Plasmodium falciparum PF3D7_0622200 (Threonylcarbamoyladenosine tRNA methylthiotransferase)

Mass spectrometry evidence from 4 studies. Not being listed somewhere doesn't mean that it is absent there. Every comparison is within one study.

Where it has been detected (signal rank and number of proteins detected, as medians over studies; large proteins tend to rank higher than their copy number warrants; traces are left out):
  gametocytes: rank 940 of 4300 (1 study)
  cultured cells: rank 1300 of 3800 (2 studies, 840 to 1800)
  cultured cells (Plasmodium falciparum with Homo sapiens): rank 1500 of 2600 (1 study)
  asexual blood stage (Plasmodium falciparum with Homo sapiens): rank 3100 of 5900 (1 study)